== Chlorocebus sabaeus SRGAP2 – SLIT-ROBO Rho GTPase-activating protein 2 ==

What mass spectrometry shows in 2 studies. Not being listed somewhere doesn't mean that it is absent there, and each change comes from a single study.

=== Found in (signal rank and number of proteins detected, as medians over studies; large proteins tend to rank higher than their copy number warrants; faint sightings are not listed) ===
COS-7 cells — no. 3200 of 7900 (1 study)
Vero E6 cells (Chlorocebus sabaeus with Severe acute respiratory syndrome coronavirus 2) — no. 3400 of 6100 (1 study)
Vero E6 cells — no. 3500 of 6100 (1 study)